Chlorocebus sabaeus PTTG1 interacting protein (PTTG1IP) [A0A0D9R582]

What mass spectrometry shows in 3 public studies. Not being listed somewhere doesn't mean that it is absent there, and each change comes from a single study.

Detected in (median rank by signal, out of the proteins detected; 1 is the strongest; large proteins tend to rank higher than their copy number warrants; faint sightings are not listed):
- COS-7 cells | rank 1900 of 7900 (1 study)
- Vero E6 cells | rank 2200 of 5100 (2 studies, 1500 to 2900)
- Vero E6 cells (Chlorocebus sabaeus with Severe acute respiratory syndrome coronavirus 2) | rank 2500 of 5200 (2 studies, 2200 to 2800)